**Os11g0174000 (Coatomer subunit beta-1), Oryza sativa [Q53PC7]**

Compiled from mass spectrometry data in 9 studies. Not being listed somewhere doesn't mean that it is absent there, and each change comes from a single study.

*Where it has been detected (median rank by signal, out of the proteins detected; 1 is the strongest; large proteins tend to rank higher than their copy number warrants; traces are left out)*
shoot: rank 340 of 4300 (1 study)
shoot (Oryza sativa with Rhizoctonia solani): rank 380 of 4300 (1 study)
leaf: rank 640 of 6200 (5 studies, 570 to 1200)
seedling: rank 610 of 4200 (1 study)
seed: rank 760 of 6000 (1 study)
anther: rank 460 of 1700 (1 study)
leaf (Oryza sativa with Magnaporthe oryzae): rank 810 of 2300 (1 study)
cultured cells: rank 980 of 1900 (1 study)

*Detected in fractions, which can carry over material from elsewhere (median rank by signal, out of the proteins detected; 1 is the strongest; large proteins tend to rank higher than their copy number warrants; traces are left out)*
shoot, extracellular vesicles: rank 680 of 3900 (1 study)
shoot, extracellular vesicles (Oryza sativa with Rhizoctonia solani): rank 840 of 3300 (1 study)